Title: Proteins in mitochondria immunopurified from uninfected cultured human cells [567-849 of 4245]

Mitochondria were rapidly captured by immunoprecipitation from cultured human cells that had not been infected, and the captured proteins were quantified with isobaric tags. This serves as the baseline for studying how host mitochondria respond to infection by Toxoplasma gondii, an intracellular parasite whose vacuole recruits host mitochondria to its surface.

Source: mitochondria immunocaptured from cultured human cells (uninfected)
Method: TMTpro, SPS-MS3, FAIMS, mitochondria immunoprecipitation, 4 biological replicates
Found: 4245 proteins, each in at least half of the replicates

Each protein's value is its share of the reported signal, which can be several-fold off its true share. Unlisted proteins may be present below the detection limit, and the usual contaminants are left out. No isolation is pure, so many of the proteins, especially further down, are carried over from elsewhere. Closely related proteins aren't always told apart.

567. CAPRIN1: 0.036%, known location: cytoplasm and cytoplasmic ribonucleoprotein granule
568. COX7A2: 0.036%, known location: mitochondrion
569. RPL27A: 0.036%, known location: cytoplasm
570. SLC25A1: 0.036%, known location: mitochondrion
571. MGME1: 0.036%, known location: mitochondrion
572. MDH1: 0.036%, known location: cytoplasm and cytosol
573. PEX14: 0.036%, known location: peroxisome
574. BRD9: 0.035%, known location: nucleus
575. HNRNPK: 0.035%, known location: cytoplasm and nucleus
576. BCLAF1: 0.035%, known location: cytoplasm and nucleus
577. TRIP11: 0.035%, known location: Golgi and cytoplasm
578. CCN1: 0.035%, known location: secreted
579. TIMM50: 0.035%, known location: mitochondrion and nucleus
580. MYDGF: 0.035%, known location: secreted and endoplasmic reticulum
581. CARS2: 0.035%, known location: mitochondrion
582. MRPL3: 0.035%, known location: mitochondrion
583. MCCC1: 0.035%, known location: mitochondrion
584. MRPS18C: 0.035%, known location: mitochondrion
585. MRPL19: 0.034%, known location: mitochondrion
586. SNRPD3: 0.034%, known location: cytoplasm and cytosol
587. NDUFAF3: 0.034%, known location: nucleus and mitochondrion
588. AHCTF1: 0.034%, known location: cytoplasm and nucleus
589. ZNF281: 0.034%, known location: nucleus
590. SLC35A4: 0.034%, known location: mitochondrion
591. WARS2: 0.034%, known location: mitochondrion
592. NQO1: 0.034%, known location: cytoplasm and cytosol
593. MCEE: 0.034%, known location: mitochondrion
594. C19orf53: 0.034%
595. CDK5RAP1: 0.034%, known location: mitochondrion
596. GATC: 0.034%, known location: mitochondrion
597. PTRH1: 0.034%
598. H1-4/H1-3: 0.033%, known location: nucleus and chromosome
599. NUP153: 0.033%, known location: nucleus and nuclear pore complex
600. HNRNPA0: 0.033%, known location: nucleus
601. IKBIP: 0.033%, known location: endoplasmic reticulum
602. TMPO: 0.033%, known location: nucleus and chromosome
603. LACTB: 0.033%, known location: mitochondrion
604. RPS2: 0.033%, known location: cytoplasm and nucleus
605. CCDC59: 0.033%, known location: nucleus
606. IDH3B: 0.033%, known location: mitochondrion
607. ATAD3B: 0.033%, known location: mitochondrion
608. VAPB: 0.033%, known location: endoplasmic reticulum
609. FKBP10: 0.033%, known location: endoplasmic reticulum
610. COX7A2L: 0.033%, known location: mitochondrion
611. CDCA2: 0.033%
612. MRPL39: 0.033%, known location: mitochondrion
613. NDUFA3: 0.033%, known location: mitochondrion
614. PRDX4: 0.033%, known location: cytoplasm and endoplasmic reticulum
615. SNRPE: 0.032%, known location: cytoplasm and cytosol
616. RPL29: 0.032%, known location: cytoplasm
617. EIF6: 0.032%, known location: cytoplasm and nucleus
618. RPL32: 0.032%, known location: cytoplasm
619. ECI1: 0.032%, known location: mitochondrion
620. MRPL49: 0.032%, known location: mitochondrion
621. SPTLC3: 0.032%, known location: endoplasmic reticulum
622. SARS2: 0.032%, known location: mitochondrion
623. GTPBP10: 0.032%, known location: nucleus and nucleolus
624. NDUFA13: 0.032%, known location: mitochondrion and nucleus
625. SUPV3L1: 0.032%, known location: nucleus and mitochondrion
626. C1QBP: 0.032%, known location: mitochondrion and nucleus
627. MTNAP1: 0.032%, known location: mitochondrion
628. RAP1B/RAP1A/RAP1BL: 0.032%, known location: cell membrane and cytoplasm
629. EMD: 0.032%, known location: nucleus
630. DIDO1: 0.032%, known location: cytoplasm and nucleus
631. MPG: 0.032%, known location: cytoplasm and mitochondrion
632. DECR2: 0.031%, known location: peroxisome
633. TOMM20: 0.031%, known location: mitochondrion
634. ELAC2: 0.031%, known location: mitochondrion and nucleus
635. TRUB1: 0.031%, known location: nucleus and cytoplasm
636. ISG20L2: 0.031%, known location: nucleus and nucleolus
637. ACOT2/ACOT1: 0.031%, known location: mitochondrion
638. ACIN1: 0.031%, known location: nucleus and nucleoplasm
639. FTSJ3: 0.031%, known location: nucleus and nucleolus
640. RRP7A: 0.031%, known location: nucleus and nucleolus
641. NSUN5: 0.03%, known location: nucleus and nucleolus
642. INCENP: 0.03%, known location: nucleus and chromosome
643. INO80B: 0.03%, known location: nucleus and nucleolus
644. LAMB1: 0.03%, known location: secreted and extracellular space
645. KIFC1: 0.03%, known location: nucleus and cytoplasm
646. RAB7A: 0.03%, known location: cytoplasmic vesicle and phagosome membrane
647. XRCC6: 0.03%, known location: nucleus and chromosome
648. EIF1AX/EIF1AY: 0.03%, known location: cytoplasm
649. CAVIN1: 0.03%, known location: membrane and caveola
650. YBX1: 0.03%, known location: cytoplasm and nucleus
651. LSM14B: 0.03%, known location: cytoplasm and cytoplasmic ribonucleoprotein granule
652. PCM1: 0.03%, known location: cytoplasm and cytoskeleton
653. RPL10: 0.03%, known location: cytoplasm
654. MISP: 0.03%, known location: cell junction and focal adhesion
655. CROCC: 0.03%, known location: cytoplasm and cytoskeleton
656. LTV1: 0.03%, known location: cytoplasm
657. ARMCX2: 0.03%, known location: mitochondrion
658. ZCCHC17: 0.03%, known location: nucleus and nucleolus
659. CRYZ: 0.03%, known location: cytoplasm
660. FKBP8: 0.03%, known location: mitochondrion
661. RAN: 0.029%, known location: nucleus and cytoplasm
662. DSG2: 0.029%, known location: cell membrane and cell junction
663. PRELID3B: 0.029%
664. ALDH5A1: 0.029%, known location: mitochondrion
665. MRPL18: 0.029%, known location: mitochondrion
666. CFL1: 0.029%, known location: nucleus and cytoplasm
667. RPL36: 0.029%, known location: cytoplasm and cytosol
668. MRPS21: 0.029%, known location: mitochondrion
669. PARP2: 0.029%, known location: nucleus and chromosome
670. FGF2: 0.029%, known location: secreted and nucleus
671. SNRPB/SNRPN: 0.029%, known location: cytoplasm and cytosol
672. SCO2: 0.029%, known location: mitochondrion
673. BCKDHA: 0.029%, known location: mitochondrion
674. HNRNPH1: 0.028%, known location: nucleus and nucleoplasm
675. ITPRID2: 0.028%, known location: cytoplasm
676. NDUFAF2: 0.028%, known location: mitochondrion
677. PCCA: 0.028%, known location: mitochondrion
678. HDHD5: 0.028%
679. DDOST: 0.028%, known location: endoplasmic reticulum
680. ELOA: 0.028%, known location: nucleus
681. LAMC1: 0.028%, known location: secreted and extracellular space
682. PWWP3A: 0.028%, known location: nucleus
683. SDAD1: 0.028%, known location: nucleus and nucleolus
684. HSD17B8: 0.028%, known location: mitochondrion
685. CEP350: 0.027%, known location: cytoplasm and cytoskeleton
686. ABCB7: 0.027%, known location: mitochondrion
687. GUK1: 0.027%, known location: photoreceptor inner segment and cytoplasm
688. HSP90AB1: 0.027%, known location: cytoplasm and melanosome
689. NOMO1/NOMO2/NOMO3: 0.027%, known location: endoplasmic reticulum
690. MICU1: 0.027%, known location: mitochondrion
691. MRPL52: 0.027%, known location: mitochondrion
692. GTF2I: 0.027%, known location: cytoplasm and nucleus
693. BCAR1: 0.027%, known location: cell junction and focal adhesion
694. MRPL54: 0.027%, known location: mitochondrion
695. METTL15: 0.027%, known location: mitochondrion
696. PFN1: 0.027%, known location: cytoplasm and cytoskeleton
697. SLC25A3: 0.027%, known location: mitochondrion
698. MFF: 0.027%, known location: mitochondrion and peroxisome
699. TUBB4B: 0.027%, known location: cytoplasm and cytoskeleton
700. MYL6: 0.026%
701. MTCL1: 0.026%, known location: lateral cell membrane and apical cell membrane
702. NIPSNAP2: 0.026%, known location: mitochondrion
703. GATM: 0.026%, known location: mitochondrion and cytoplasm
704. TUBB: 0.026%, known location: cytoplasm and cytoskeleton
705. PUS1: 0.026%, known location: mitochondrion and nucleus
706. IGF2BP1: 0.026%, known location: nucleus and cytoplasm
707. MRPS14: 0.026%, known location: mitochondrion
708. NT5C3A: 0.026%, known location: cytoplasm and endoplasmic reticulum
709. HCCS: 0.026%, known location: mitochondrion and membrane
710. ATPAF1: 0.026%, known location: mitochondrion
711. BAX: 0.026%, known location: mitochondrion and cytoplasm
712. FKBP2: 0.026%, known location: endoplasmic reticulum
713. IFRD1: 0.026%
714. EPRS1: 0.026%, known location: cytoplasm and cytosol
715. TMED10: 0.026%, known location: endoplasmic reticulum and Golgi
716. LMAN1: 0.026%, known location: endoplasmic reticulum and Golgi
717. FSAF1: 0.026%, known location: chromosome and nucleus
718. SQSTM1: 0.026%, known location: cytoplasmic vesicle and autophagosome
719. BUD23: 0.026%, known location: nucleus and nucleoplasm
720. CEP120: 0.026%, known location: cytoplasm and cytoskeleton
721. DDX18: 0.026%, known location: nucleus and nucleolus
722. PRPF6: 0.025%, known location: nucleus and nucleoplasm
723. SF3B2: 0.025%, known location: nucleus
724. AKAP12: 0.025%, known location: cytoplasm and cell cortex
725. GPATCH4: 0.025%
726. ALDH4A1: 0.025%, known location: mitochondrion
727. GSTK1: 0.025%, known location: peroxisome
728. COQ7: 0.025%, known location: mitochondrion and nucleus
729. CEP57: 0.025%, known location: nucleus and cytoplasm
730. CDK5RAP2: 0.025%, known location: cytoplasm and cytoskeleton
731. TOMM6: 0.025%, known location: mitochondrion
732. CEP135: 0.025%, known location: cytoplasm and cytoskeleton
733. TOMM22: 0.025%, known location: mitochondrion
734. NENF: 0.025%, known location: secreted and extracellular space
735. MRPS16: 0.025%, known location: mitochondrion
736. OXA1L: 0.025%, known location: mitochondrion
737. TUBA1C: 0.025%, known location: cytoplasm and cytoskeleton
738. MRFAP1: 0.025%, known location: nucleus and cytoplasm
739. CHCHD4: 0.025%, known location: mitochondrion
740. SQOR: 0.025%, known location: mitochondrion
741. FAF2: 0.025%, known location: cytoplasm and lipid droplet
742. RPL19: 0.025%, known location: cytoplasm
743. CNPY3: 0.025%, known location: endoplasmic reticulum
744. PPA2: 0.025%, known location: mitochondrion
745. RPL5: 0.025%, known location: cytoplasm and nucleus
746. YARS2: 0.025%, known location: mitochondrion
747. TRMT112: 0.025%, known location: nucleus and nucleoplasm
748. NLN: 0.025%, known location: mitochondrion and cytoplasm
749. UQCC6: 0.024%, known location: mitochondrion
750. PTPN1: 0.024%, known location: endoplasmic reticulum
751. MRPS18B: 0.024%, known location: mitochondrion
752. RBM14: 0.024%, known location: nucleus and nucleolus
753. SPG7: 0.024%, known location: mitochondrion
754. KARS1: 0.024%, known location: cytoplasm and cytosol
755. PCBP1: 0.024%, known location: nucleus and cytoplasm
756. MCUR1: 0.024%, known location: mitochondrion
757. FUNDC2: 0.024%, known location: mitochondrion and nucleus
758. GAPDH: 0.024%, known location: cytoplasm and cytosol
759. TIMM23/TIMM23B: 0.024%, known location: mitochondrion
760. POLRMT: 0.024%, known location: mitochondrion
761. VWA8: 0.024%, known location: mitochondrion and peroxisome
762. GNL3L: 0.024%, known location: nucleus and nucleolus
763. PKM: 0.024%, known location: cytoplasm and nucleus
764. FECH: 0.024%, known location: mitochondrion
765. SPECC1: 0.024%, known location: nucleus and membrane
766. CCDC106: 0.024%, known location: nucleus
767. MAP7D1: 0.024%, known location: cytoplasm and cytoskeleton
768. FBL: 0.024%, known location: nucleus and nucleolus
769. GPT2: 0.024%
770. RMDN3: 0.024%, known location: mitochondrion and cytoplasm
771. MRM1: 0.024%, known location: mitochondrion
772. SAFB: 0.023%, known location: nucleus
773. ATP1A1: 0.023%, known location: cell membrane and basolateral cell membrane
774. CLU: 0.023%, known location: secreted and cytoplasm
775. CHCHD5: 0.023%, known location: mitochondrion
776. PCMT1: 0.023%, known location: cytoplasm and cytosol
777. GCDH: 0.023%, known location: mitochondrion
778. RPS15A: 0.023%, known location: cytoplasm and nucleus
779. COLGALT1: 0.023%, known location: endoplasmic reticulum
780. COA5: 0.023%
781. TFB1M: 0.023%, known location: mitochondrion
782. PLGRKT: 0.023%, known location: cell membrane
783. CUSTOS: 0.023%, known location: nucleus
784. P4HA1: 0.023%, known location: endoplasmic reticulum
785. NXF1: 0.023%, known location: nucleus and nucleoplasm
786. CBX3: 0.023%, known location: nucleus
787. RSL24D1: 0.023%, known location: nucleus and nucleolus
788. THRAP3: 0.023%, known location: nucleus and nucleoplasm
789. EEF1A1/EEF1A1P5: 0.022%, known location: cytoplasm and nucleus
790. SAMM50: 0.022%, known location: mitochondrion and cytoplasm
791. NFU1: 0.022%, known location: mitochondrion and cytoplasm
792. CWF19L2: 0.022%
793. PDIA6: 0.022%, known location: endoplasmic reticulum and cell membrane
794. BAZ1B: 0.022%, known location: nucleus
795. AURKAIP1: 0.022%, known location: mitochondrion and nucleus
796. SRPRA: 0.022%, known location: endoplasmic reticulum
797. CLYBL: 0.022%, known location: mitochondrion
798. ABHD11: 0.022%, known location: mitochondrion
799. CNTROB: 0.022%, known location: cytoplasm and cytoskeleton
800. GFM2: 0.022%, known location: mitochondrion
801. MFN1: 0.022%, known location: mitochondrion and cytoplasm
802. RPL35A: 0.022%, known location: cytoplasm
803. COQ9: 0.022%, known location: mitochondrion
804. MORF4L1: 0.022%, known location: nucleus
805. GSR: 0.022%, known location: mitochondrion and cytoplasm
806. RPUSD3: 0.022%, known location: mitochondrion
807. RAB11FIP5: 0.022%, known location: cytoplasm and recycling endosome membrane
808. GCAT: 0.022%, known location: mitochondrion and nucleus
809. QDPR: 0.022%
810. NADK2: 0.022%, known location: mitochondrion
811. MTPAP: 0.022%, known location: cytoplasm and mitochondrion
812. TACC1: 0.022%, known location: cytoplasm and nucleus
813. TPM3: 0.022%
814. SARNP: 0.022%, known location: nucleus
815. RAB8A: 0.022%, known location: cell membrane and Golgi
816. AKR1B1: 0.022%, known location: cytoplasm
817. GNAS/GNAL: 0.021%, known location: cell membrane
818. HMOX2: 0.021%, known location: microsome membrane and endoplasmic reticulum
819. NEGR1: 0.021%, known location: cell membrane
820. NDUFA6: 0.021%, known location: mitochondrion
821. WBP11: 0.021%, known location: nucleus and cytoplasm
822. SUPT16H: 0.021%, known location: nucleus and chromosome
823. CALU: 0.021%, known location: endoplasmic reticulum and Golgi
824. COL1A1: 0.021%, known location: secreted and extracellular space
825. ARGLU1: 0.021%, known location: nucleus and chromosome
826. SHMT1: 0.021%, known location: cytoplasm
827. GATAD2A: 0.021%, known location: nucleus and chromosome
828. TST: 0.021%, known location: mitochondrion
829. NSD2: 0.021%, known location: nucleus and chromosome
830. SLX9: 0.021%, known location: nucleus and nucleolus
831. NUCB2: 0.021%, known location: Golgi and membrane
832. MAZ: 0.021%, known location: nucleus
833. MECR: 0.021%, known location: mitochondrion and cytoplasm
834. NDUFA2: 0.021%, known location: mitochondrion
835. RAB5C: 0.02%, known location: cell membrane and early endosome membrane
836. DNAJB11: 0.02%, known location: endoplasmic reticulum
837. ERLIN1: 0.02%, known location: endoplasmic reticulum
838. PES1: 0.02%, known location: nucleus and nucleolus
839. DHODH: 0.02%, known location: mitochondrion
840. SSR1: 0.02%, known location: endoplasmic reticulum
841. CEP152: 0.02%, known location: cytoplasm and cytoskeleton
842. RUVBL1: 0.02%, known location: nucleus and nucleoplasm
843. RPL28: 0.02%, known location: cytoplasm
844. TCERG1: 0.02%, known location: nucleus
845. PRRC2C: 0.02%, known location: cytoplasm and stress granule
846. RECQL4: 0.02%, known location: cytoplasm and nucleus
847. UGGT1: 0.02%, known location: endoplasmic reticulum
848. P4HA2: 0.02%, known location: endoplasmic reticulum
849. RPL6: 0.02%, known location: cytoplasm and cytosol